**Sus scrofa ASMTL – Acetylserotonin O-methyltransferase like [ENSSSCP00000038067.2]**

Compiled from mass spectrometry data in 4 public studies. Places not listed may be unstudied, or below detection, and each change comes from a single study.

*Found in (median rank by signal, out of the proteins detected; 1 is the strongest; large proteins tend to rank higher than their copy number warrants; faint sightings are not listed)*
• liver; no. 1400 of 3700 (2 studies, 1300 to 1500)
• longissimus dorsi muscle; no. 3300 of 5100 (1 study)
• pancreas; no. 4800 of 6900 (1 study)